== dITP/XTP pyrophosphatase (PA0387) in Pseudomonas aeruginosa ==

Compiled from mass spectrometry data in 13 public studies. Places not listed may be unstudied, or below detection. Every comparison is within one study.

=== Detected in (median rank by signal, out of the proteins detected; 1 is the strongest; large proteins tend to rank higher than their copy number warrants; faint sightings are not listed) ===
  cultured cells: #750 of 2800 (10 studies, middle half 550 to 920)
  cultured cells (Pseudomonas aeruginosa with Pseudomonas phage phiKZ): #1200 of 3000 (2 studies, 640 to 1800)
  intracellular in epithelial cells (Pseudomonas aeruginosa with Homo sapiens): #1700 of 4200 (1 study)

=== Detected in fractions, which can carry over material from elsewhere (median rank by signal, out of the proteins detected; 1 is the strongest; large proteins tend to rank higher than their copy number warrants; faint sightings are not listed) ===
  cultured cells, soluble fraction: #310 of 2200 (1 study)

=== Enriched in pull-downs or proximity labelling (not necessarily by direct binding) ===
  heme probe IW39 vs DMSO, cells grown in minimal medium [probe-labelled, biotin-enriched proteins from Pseudomonas aeruginosa PAO1 cells]: 2.5× (n=4)